# PITH domain containing 1 (PITHD1) in Canis lupus [J9PAN4]

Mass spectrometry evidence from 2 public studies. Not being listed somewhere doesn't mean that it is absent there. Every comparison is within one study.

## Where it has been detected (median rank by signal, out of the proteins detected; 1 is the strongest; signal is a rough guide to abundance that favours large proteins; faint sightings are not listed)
- MDCK cells (Canis lupus familiaris with Influenza A virus) | rank 210 of 1300 (1 study)
- SI-6 cells (Canis lupus familiaris with Influenza A virus) | rank 210 of 1300 (1 study)
- mammary tumor | rank 1100 of 2000 (1 study)